# Bos taurus BRICK1 subunit of SCAR/WAVE actin nucleating complex (BRK1)

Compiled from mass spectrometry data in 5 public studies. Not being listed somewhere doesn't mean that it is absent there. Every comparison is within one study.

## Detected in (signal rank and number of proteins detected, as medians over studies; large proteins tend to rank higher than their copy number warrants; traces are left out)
• rumen epithelium [rank 1700 of 3000 (1 study)]
• arcuate nucleus [rank 2200 of 4300 (1 study)]
• submandibular gland [rank 1900 of 3100 (1 study)]
• granulosa cells [rank 2200 of 4100 (1 study)]

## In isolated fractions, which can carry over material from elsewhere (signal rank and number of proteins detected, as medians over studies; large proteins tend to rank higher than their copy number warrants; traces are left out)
• oviduct, decellularized extracellular matrix [rank 210 of 2500 (1 study)]
• endometrium, decellularized extracellular matrix [rank 200 of 1900 (1 study)]
• ovarian cortex, decellularized extracellular matrix [rank 260 of 1900 (1 study)]
• ovarian medulla, decellularized extracellular matrix [rank 340 of 2200 (1 study)]